5569670 (40S ribosomal protein S29), Aedes aegypti

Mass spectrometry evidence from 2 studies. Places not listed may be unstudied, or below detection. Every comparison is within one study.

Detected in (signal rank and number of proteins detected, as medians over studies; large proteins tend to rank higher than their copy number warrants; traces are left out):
- Aag-2 cells: no. 240 of 1400 (1 study)
- Aag-2 cells (Aedes aegypti with Chikungunya virus): no. 320 of 1300 (1 study)
- embryo (Aedes aegypti with Wolbachia pipientis): no. 560 of 1000 (1 study)
- testis (Aedes aegypti with Wolbachia pipientis): no. 1300 of 2400 (1 study)